XP_005666204.1, cytochrome c oxidase subunit 5A, mitochondrial in Sus scrofa

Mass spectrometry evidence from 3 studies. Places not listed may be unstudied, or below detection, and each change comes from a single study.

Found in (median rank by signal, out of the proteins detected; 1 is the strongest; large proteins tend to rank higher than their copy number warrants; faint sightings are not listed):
heart	rank 84 of 1300 (2 studies, 46 to 120)
skeletal muscle (thigh)	rank 130 of 1700 (1 study)
skeletal muscle	rank 140 of 1800 (2 studies, 88 to 180)
skeletal muscle (upper arm)	rank 140 of 1600 (1 study)
biceps femoris muscle	rank 120 of 910 (1 study)
triceps brachii muscle	rank 150 of 950 (1 study)
muscle satellite cells	rank 490 of 2700 (1 study)

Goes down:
DMD exon 52 deletion vs wild type, younger than 1 week, in skeletal muscle of domestic pigs: 2x (n=4)